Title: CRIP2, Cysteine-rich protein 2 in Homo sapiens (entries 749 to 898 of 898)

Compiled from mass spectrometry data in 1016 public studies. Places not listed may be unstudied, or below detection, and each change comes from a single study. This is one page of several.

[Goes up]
10 µM L41 (72 h) vs untreated, in human U251 glioblastoma cells: 1.6x (n=3)
TA shRNA knockdown vs no knockdown, both with doxycycline for 9 days, in human WaGa Merkel cell carcinoma cells: 1.7x (n=3)
aging vs control, in human WI-38 fibroblast cells: 1.8x

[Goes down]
long-term zinc treatment vs untreated, in human 22Rv1 prostate cancer cells: 2.6x (n=3)
22Rv1 prostate cancer cells vs benign RWPE-1 cells, both in MEM, in human 22Rv1 prostate cancer cells vs human RWPE-1 benign prostate epithelial cells: 5.9x (n=3)
BRAF inhibitor-resistant vs sensitive A375 cells, in human A375 melanoma cells: 2.1x (n=3)
riboflavin-deficient vs 1 µM riboflavin medium, 144 h, in human A375 melanoma cells: 1.7x (n=5)
adrenocortical tumour vs normal adrenal tissue, in adrenal gland tissue from children: 2.8x (n=32)
EBV infection (2 days) vs uninfected, in primary B cells isolated from human peripheral blood and cultured: 3.7x (n=3)
EBV infection (4 days) vs uninfected, in primary B cells isolated from human peripheral blood and cultured: 14x (n=3)
EBV infection (7 days) vs uninfected, in primary B cells isolated from human peripheral blood and cultured: 18x (n=3)
EBV infection (14 days) vs uninfected, in primary B cells isolated from human peripheral blood and cultured: 18x (n=3)
EBV infection (28 days) vs uninfected, in primary B cells isolated from human peripheral blood and cultured: 13x (n=3)
7 days storage vs immediate processing, citrate tube, in large extracellular vesicles isolated from blood plasma of healthy adults: 21x (n=3)
adipogenic differentiation (14 days) vs undifferentiated, in human bone marrow-derived mesenchymal stromal cells expanded in culture: 6.3x (n=5)
alpha variant SARS-CoV-2 (7 days) vs not infected, in human Calu-3 lung adenocarcinoma cells: 1.3x (n=3)
schizophrenia patient-derived vs healthy control-derived, in cerebral organoids (35-40 days in vitro) differentiated from human induced pluripotent stem cells: 1.6x (n=8)
PCM554 vs control, in human colon cancer epithelial cells in culture: 2x (n=3)
colorectal adenocarcinoma vs matched benign colonic mucosa, in colorectal adenocarcinoma tissue of colorectal cancer patients vs colonic mucosa of colorectal cancer patients: 1.9x (n=15)
FBL knockdown vs scrambled control, 96 h, in cultured human cells: 1.3x (n=3)
conversion into adipocyte-like cells vs non-converted fibroblasts, in normal human dermal fibroblasts cultured in vitro: 2.5x (n=6)
60 days of differentiation vs undifferentiated stem cells, in human neocortex-derived neuroepithelial stem cell cultures: 3.9x (n=3)
rosiglitazone vs solvent control, in adipocytes differentiated in culture from stromal vascular fraction cells of human subcutaneous adipose tissue: 2.3x (n=7)
toxic epidermal necrolysis vs healthy skin, in pan-cytokeratin-positive keratinocytes laser-microdissected from FFPE skin biopsies of people: 2.5x (n=5)
active eosinophilic esophagitis vs controls without active disease, in esophageal biopsies from people: 2.6x (n=15)
cerebral amyloid angiopathy vs non-demented controls (Braak 0-3), in frontal cortex tissue homogenates from human donors: 1.5x (n=5)
HSV-1 infection 72 h vs 0 h, in human gingival fibroblasts cultured in vitro: 1.5x (n=3)
BRG1 knockout after 8 months vs early time point, in human HCT116 colorectal cancer cells: 2.1x (n=2)
miR-34a vs negative control siRNA, in human HEK293T cells: 1.4x (n=5)
abasic-modified miR-34a vs negative control siRNA, in human HEK293T cells: 1.4x (n=5)
serum-free substitute vs fetal bovine serum at seeding, 1 week culture, in 3D spheroids of primary human hepatocytes: 2.6x (n=4)
serum-free substitute vs fetal bovine serum at seeding, 2 weeks culture, in 3D spheroids of primary human hepatocytes: 2.7x (n=4)
serum-free substitute vs fetal bovine serum at seeding, 3 weeks culture, in 3D spheroids of primary human hepatocytes: 1.5x (n=4)
HCMV infection (72 h) vs mock, in wild-type cells, in human HFF-1 foreskin fibroblasts: 1.9x (n=4)
PSTK knockout vs wild type, in human HT-1080 cells: 2x (n=5)
PSTK knockout vs wild type, both treated with BSO, in human HT-1080 cells: 2.2x (n=5)
10 mM FAC with copper vs untreated, in human Huh7 hepatoma cells: 1.6x (n=4)
replicative senescent vs proliferative, in NP-40-soluble fraction of human IMR90 lung fibroblasts: 1.5x (n=4)
iPSC 201B7 vs parental dermal fibroblasts, in human induced pluripotent stem cells 201B7 vs human dermal fibroblasts HDF1388 in culture: 4x (n=3)
aneurysm tissue without thrombus vs control aorta, in infrarenal abdominal aorta tissue from human adults: 15x (n=5)
lesional vs non-lesional skin of psoriasis patients, in laser-microdissected inner epidermis (excluding stratum corneum) of human skin biopsies: 2.4x (n=8)
lesional psoriasis skin vs healthy control skin, in laser-microdissected inner epidermis (excluding stratum corneum) of human skin biopsies: 2.4x (n=8)
JC polyomavirus infection (day 28) vs mock infection, in small extracellular vesicles from the supernatant of human iPSC-derived astrocytes: 2.2x (n=4)
day 3 of neuronal differentiation vs undifferentiated iPSCs, in human KOLF2.1J iPSCs differentiated into neurons in culture: 2.2x (n=5)
HSV-1 (MOI 1, 5 days) vs mock infection, in human iPSC-derived (KOLF2.1J) neurons differentiated for 21 days: 1.5x (n=3)
day 9 of differentiation vs day 0 iPSCs, in human Ff-I01 iPSCs differentiated into hepatocyte-like cells in 2D culture: 2.7x (n=3)
day 11 of differentiation vs day 0 iPSCs, in human Ff-I01 iPSCs differentiated into hepatocyte-like cells in 2D culture: 3.9x (n=3)
day 13 of differentiation vs day 0 iPSCs, in human Ff-I01 iPSCs differentiated into hepatocyte-like cells in 2D culture: 6.2x (n=3)
day 21 of differentiation vs day 0 iPSCs, in human Ff-I01 iPSCs differentiated into hepatocyte-like cells in 2D culture: 8.3x (n=3)
chromophobe renal cell carcinoma tumour vs adjacent healthy kidney tissue, in adjacent non-tumour kidney tissue from patients with chromophobe renal cell carcinoma: 2.8x (n=10)
hepatocellular carcinoma vs intrahepatic cholangiocarcinoma on normal liver, in fresh-frozen tumour tissue from patients with liver or bile duct cancers: 5x (n=6)
bicalutamide-resistant vs parental, in human LNCaP prostate cancer cells grown in 2D culture: 3.9x (n=3)
LNCaP prostate cancer cells vs benign RWPE-1 cells, both in MEM, in human LNCaP prostate cancer cells vs human RWPE-1 benign prostate epithelial cells: 12x (n=3)
lung adenocarcinoma vs matched adjacent normal lung, in surgically resected lung tissue from lung adenocarcinoma patients: 3.1x (n=22)
lung tumor vs normal tumor-adjacent tissue, in lung tissue of non-small cell lung cancer patients: 2.3x (n=25)
squamous cell carcinoma vs adenocarcinoma, in early-stage non-small cell lung cancer tumours: 1.5x (n=32)
squamous cell carcinoma vs adenocarcinoma, in primary non-small cell lung tumours from patients: 3x (n=24)
co-culture with MDA-MB-231 cells (24 h, Transwell) vs culture alone, in human MCF7 breast cancer cells: 1.3x (n=3)
tamoxifen-resistant (TAMR) vs parental, both serum-starved and unstimulated, in human MCF7 breast cancer cells: 3.7x (n=3)
tamoxifen-resistant (TAMR) cells with 4-hydroxytamoxifen vs parental cells in normal medium, in human MCF7 breast cancer cells: 5.3x (n=3)
MDA-MB-231 triple-negative breast cancer cells vs non-tumorigenic MCF-10A cells, in human MDA-MB-231 breast cancer cells vs human MCF-10A breast epithelial cells: 23x (n=9)
DNMT3L knockout vs wild type, in chromatin-enriched fraction of human H9 naive pluripotent stem cells: 3.8x (n=3)
HPV8 E7 expression vs empty vector, in human N/TERT keratinocytes grown on fibronectin-coated dishes for 96 h: 3.4x (n=6)
JWJ-01-306 (5 days) vs DMSO, in human pancreatic ductal adenocarcinoma cells: 1.9x (n=3)
sotorasib plus JWJ-01-306 vs sotorasib alone (5 days), in human pancreatic ductal adenocarcinoma cells: 1.7x (n=3)
day 8 vs day 0 of neuronal induction, 3D culture, in human ReNcell neural stem cells differentiated into neurons: 1.8x (n=2)
day 18 vs day 0 of neuronal induction, 3D culture, in human ReNcell neural stem cells differentiated into neurons: 2.4x (n=2)
palbociclib alone (enlarged) vs palbociclib plus Torin1 for 6 days, in human RPE1 cells arrested in G1 with palbociclib: 1.4x (n=3)
enlarged cells vs contact-inhibited cells, both in palbociclib for 6 days, in human RPE1 cells arrested in G1 with palbociclib: 3.8x (n=3)
FLCN knockout vs FLCN wild-type, in human RPTEC/TERT1 renal proximal tubular epithelial cells: 3.3x (n=3)
10 µM TBBPS vs DMSO (4 days), in in vitro differentiated human SGBS adipocytes: 1.7x (n=4)
10 µM TCBPS vs DMSO (4 days), in in vitro differentiated human SGBS adipocytes: 1.6x (n=4)
10 µM TBBPS vs DMSO (8 days), in in vitro differentiated human SGBS adipocytes: 2.2x (n=4)
10 µM TCBPS vs DMSO (8 days), in in vitro differentiated human SGBS adipocytes: 2x (n=4)
2 days after wounding vs 1 day after wounding, in full-thickness skin biopsies from leg wounds of healthy older adults: 2.6x (n=14)
7 days after wounding vs 1 day after wounding, in full-thickness skin biopsies from leg wounds of healthy older adults: 2.4x (n=14)
periprosthetic joint infection vs non-infectious arthroplasty failure, in sonicate fluid from arthroplasty components removed at revision surgery from people: 2.5x (n=24)
SW620 vs SW480 cells, in human SW620 colorectal adenocarcinoma cells vs human SW480 colorectal adenocarcinoma cells: 2x (n=3)
FGF10 for 72 h vs untreated, wild type, in human T47D breast cancer cells: 1.8x (n=3)
MAP1LC3B knockout vs wild type, in small extracellular vesicles from human triple-negative breast cancer cells: 3x (n=2)
2% DMSO vs N2B27 medium without DMSO, in human naive pluripotent stem cells differentiated in 2D culture toward trophectoderm: 4.1x
BAP1 overexpression vs control, in trophoblast organoids derived from human trophoblast stem cells: 4.2x (n=3)
temozolomide for 6 days vs untreated, in human U251 glioblastoma cells under continuous temozolomide treatment: 2.3x (n=5)
temozolomide for 10 days vs untreated, in human U251 glioblastoma cells under continuous temozolomide treatment: 1.5x (n=5)
CPSF6 knockdown vs non-silencing control, both at 37 °C, in human U-2 OS osteosarcoma cells: 1.5x (n=4)
CPSF6 knockdown vs non-silencing control, both at 39 °C, in human U-2 OS osteosarcoma cells: 1.7x (n=4)
TBXT-inhibiting DARPin D4 vs control DARPin E3_5, both with non-targeting sgRNA, in human UM-Chor1 chordoma cells expressing Cas9: 2.4x (n=3)
TBXT-inhibiting DARPin D4 vs control DARPin E3_5, both with IGFBP3 knockout, in human UM-Chor1 chordoma cells expressing Cas9: 2.9x (n=3)
reconditioning with whole blood vs decellularized, in tissue-engineered human veins: 1.8x (n=15)
etoposide-resistant WERI-ETOR vs parental WERI-RB1, in human WERI-RB1 retinoblastoma cells: 2.3x (n=5)

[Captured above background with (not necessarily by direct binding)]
nanoparticle set A enrichment vs no nanoparticles, in human cerebrospinal fluid peptides in the flow-through of mixed-mode anion exchange glycopeptide enrichment: quantified only in Nanoparticle A (n=2)
nanoparticle set B enrichment vs no nanoparticles, in human cerebrospinal fluid peptides in the flow-through of mixed-mode anion exchange glycopeptide enrichment: quantified only in Nanoparticle B (n=2)
tcDNA TSB-C1 pull-down vs beads alone, in streptavidin bead pull-downs from lysates of differentiated human KM571 muscle cells: 4.7x (n=3)
IQGAP3 promoter region 1 DNA pull-down vs control pull-down, in biotinylated DNA pull-downs from nuclear extracts of human glioblastoma stem cells: 6.1x (n=2)
IQGAP3 promoter region 2 DNA pull-down vs control pull-down, in biotinylated DNA pull-downs from nuclear extracts of human glioblastoma stem cells: 6.4x (n=2)
ERα BAR vs no-primary-antibody control, in BAR pull-downs from human MCF7 cells: 5.6x (n=3)
Flag-Tet2CD pull-down vs empty vector pull-down, in anti-FLAG pull-downs from human SW480 colon cancer cells: quantified only in SW480 Tet2CD (n=3, technical repeats)
TurboID-TAp53β pull-down vs TurboID alone, in streptavidin pull-downs from human U2OS Flp-In T-REx cells expressing TurboID fusions, induced with tetracycline for 24 h: quantified only in TAp53β (n=3)
TurboID-Δ40p53α pull-down vs TurboID alone, in streptavidin pull-downs from human U2OS Flp-In T-REx cells expressing TurboID fusions, induced with tetracycline for 24 h: quantified only in Δ40p53α (n=3)
FRS2-APEX2 pull-down vs FRS2-mNeonGreen no-APEX control, in serum-free medium, in streptavidin pull-downs of biotin-phenol-labeled proteins from human UW228 medulloblastoma cells expressing FRS2 fusions: 5x (n=3)
ZNF436-TurboID pull-down vs GFP control pull-down, both with biotin, in streptavidin pull-downs from human embryonic stem cell-derived ventricular cardiomyocytes: 2.4x (n=2)

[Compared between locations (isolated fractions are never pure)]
primary adipocytes vs stromal vascular fraction, in Homo sapiens: 4.2x lower (n=7)
density fraction 8 vs fraction 1, in extracellular vesicles isolated by density gradient from postmortem brain tissue of individuals with Alzheimer's disease: 4.3x lower (n=5)
CAF secretome vs colorectal cancer cell secretome, in Homo sapiens culture medium: 2.1x higher (n=9)
isolated cerebral vessels vs bulk cortical tissue, in cortical brain tissue of healthy adult humans: 3.3x lower (n=4)
fibroblasts vs embryonic stem cells, in Homo sapiens: 17x higher (n=3)
fibroblastic foci vs IPF alveoli, in laser-capture microdissected formalin-fixed lung tissue from humans: 3.9x higher (n=12)
fibroblasts vs iPSCs, in Homo sapiens: 5.2x higher (n=3)
foreskin fibroblasts vs H9 embryonic stem cells, in Homo sapiens: 3.6x higher (n=3)
foreskin fibroblasts vs HS980 embryonic stem cells, in Homo sapiens: 2.8x higher (n=3)
plasma membrane vs crude membrane in HBMEC/ciB cells, in Homo sapiens HBMEC/ciB cells: 1.6x higher (n=3)
HBMEC/ciB vs hCMEC/D3 plasma membrane, in Homo sapiens plasma membrane: 2.5x higher (n=3)
plasma membrane vs crude membrane in hCMEC/D3 cells, in Homo sapiens hCMEC/D3 cells: 1.8x higher (n=3)
immortalized HCMEC/D3 cells vs primary HBMVEC, in Homo sapiens: 4.8x lower (n=3)
hepatic stellate cells vs hepatocytes, in Homo sapiens: 9.9x higher (n=3)
HepG2 cells vs PH5CH hepatocytes, in Homo sapiens: 2x lower (n=3)
HLE cells vs PH5CH hepatocytes, in Homo sapiens: 4.5x lower (n=3)
HT-29 cells vs iPSCs, in Homo sapiens: 11x higher (n=3)
HUVECs vs iPSCs, in Homo sapiens: 96x higher (n=3)
neurites vs somata, wild-type ZNF804A, in Homo sapiens iPSC-derived cortical neurons: 2.4x higher (n=5)
KURAMOCHI vs OVSAHO cells, in Homo sapiens: 2.2x higher (n=6)
KURAMOCHI vs NIHOVCAR3 cells, in Homo sapiens: 1.8x higher (n=6)
KURAMOCHI vs CAOV3 cells, in Homo sapiens: 7.2x higher (n=6)
liver sinusoidal endothelial cells vs hepatocytes, in Homo sapiens: 13x higher (n=3)
blood vessels vs alveoli, in laser-microdissected formalin-fixed paraffin-embedded lung sections from people with idiopathic pulmonary fibrosis: 4.8x higher (n=3)
MCF-7 vs HEK293 cells, in Homo sapiens: 190x higher (n=3)
nucleus vs whole cell input, in human neural stem cells: 2.2x lower (n=4)
nucleus vs cytosol, in human neural stem cells: 2.7x lower (n=4)
hSYN1::dTomato+ neurons vs SOX2::EGFP+ progenitors at day 40, in Homo sapiens: 2x higher (n=3)
hSYN1::dTomato+ neurons vs SOX2::EGFP+ progenitors at day 60, in Homo sapiens: 1.9x higher (n=3)
hSYN1::dTomato+ neurons vs SOX2::EGFP+ progenitors at day 90, in Homo sapiens: 1.5x higher (n=3)
hSYN1::dTomato+ neurons vs SOX2::EGFP+ progenitors at day 120, in Homo sapiens: 1.4x higher (n=3)
ductal organoids vs exocrine tissue, in Homo sapiens: 27x lower (n=2)
islets vs exocrine tissue, non-pregnant, in Homo sapiens: 2.2x higher (n=6)
stroma vs tumor epithelium, in Homo sapiens: 1.6x higher (n=15)
regulatory T cells vs conventional CD4+ T cells, in Homo sapiens: 4.7x higher (n=3)
fibroblast-like synoviocytes vs mesenchymal stromal cells, in Homo sapiens: 2.4x lower (n=5)

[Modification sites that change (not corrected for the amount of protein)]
S104 phosphorylation (P52943): advanced heart failure vs non-failing control, in left ventricle myocardium of adult humans: 4.1x lower (n=8)
S115 phosphorylation (P52943): HBSS starvation (1 h) vs fed DMEM, in human A549 cells: 3.3x higher (n=6)
S115 phosphorylation (P52943): 10% serum (10 min) vs untreated, in human BT-474 cells: 3.2x lower (n=4)
S115 phosphorylation (P52943): 10% serum (10 min) vs untreated, in human cardiac myocytes (HCM) in culture: 2.3x lower (n=4)
S115 phosphorylation (P52943): MRTX1257 (24 h) vs DMSO, in human MIA PaCa-2 pancreatic cancer cells: 1.3x higher (n=4)
S115 phosphorylation (P52943): cisplatin for 24 h vs untreated, V5 control cells, in human OVCAR5 ovarian cancer cells: 2.1x lower (n=4)
S115 phosphorylation (P52943): cisplatin for 24 h vs untreated, V5-CT45 cells, in human OVCAR5 ovarian cancer cells: 2.7x lower (n=4)
S115 phosphorylation (P52943): okadaic acid vs untreated, in human retinal pigment epithelial cells: 1.8x higher (n=3)
S115 phosphorylation (P52943): differentiated adipocytes (solvent) vs preadipocytes, in differentiated human SGBS adipocytes at day 12 vs human SGBS preadipocytes: 2.5x lower (n=4)
S195 phosphorylation (P52943): 10% serum (10 min) vs untreated, in human cardiac myocytes (HCM) in culture: 2.4x higher (n=4)
S195 phosphorylation (P52943): 10% serum (10 min) vs untreated, in human HaCaT cells: 7.7x higher (n=4)
S74 phosphorylation (P52943): 10% serum (10 min) vs untreated, in human cardiac myocytes (HCM) in culture: 28x lower (n=4)
Y75 phosphotyrosine (P52943): ETC-159 (56 h) vs vehicle, in orthotopic xenograft tumours of human HPAF-II pancreatic cancer cells in NSG mice: 1.7x higher (n=5)